Title: PRXL2A (Peroxiredoxin like 2A) in Chlorocebus sabaeus

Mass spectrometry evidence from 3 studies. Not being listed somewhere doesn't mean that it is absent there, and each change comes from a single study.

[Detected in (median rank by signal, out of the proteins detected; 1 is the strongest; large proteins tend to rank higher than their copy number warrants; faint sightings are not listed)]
- COS-7 cells [rank 1800 of 7900 (1 study)]
- Vero E6 cells [rank 2700 of 6100 (1 study)]
- Vero E6 cells (Chlorocebus sabaeus with Severe acute respiratory syndrome coronavirus 2) [rank 2600 of 5300 (2 studies, 2400 to 2900)]